Photosystem I reaction center subunit II_ chloroplastic (LOC541791) in Zea mays

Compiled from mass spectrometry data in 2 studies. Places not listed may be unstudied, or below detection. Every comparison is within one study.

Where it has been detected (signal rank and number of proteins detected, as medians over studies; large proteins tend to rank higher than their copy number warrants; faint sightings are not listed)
• leaf: no. 160 of 1400 (2 studies, 44 to 270)

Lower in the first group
• leaves of popcorn maize seedlings of the osmotic-tolerant inbred line 1824-2 | PEG osmotic stress vs control in tolerant line | 2.4-fold (n=3)
• leaves of popcorn maize seedlings of the osmotic-sensitive inbred line 1877-3 | PEG osmotic stress vs control in sensitive line | 7.8-fold (n=3)